# MRL7, Thioredoxin-like fold domain-containing protein MRL7, chloroplastic in Arabidopsis thaliana

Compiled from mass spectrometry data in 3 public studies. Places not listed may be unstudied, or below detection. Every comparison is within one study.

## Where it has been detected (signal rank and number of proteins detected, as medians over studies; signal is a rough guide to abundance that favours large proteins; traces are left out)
- whole plant	rank 5000 of 10000 (1 study)

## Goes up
- ciaf1-1 mutant vs wild type Col-0, in leaves of mature rosette of Arabidopsis thaliana: 1.3× (n=2)

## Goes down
- cycloheximide (24 h) vs no cycloheximide (24 h), wild type, in 15-day-old Arabidopsis thaliana Col-0 seedlings grown on MS agar with 1% sucrose: quantified only in WT 24 h (n=5)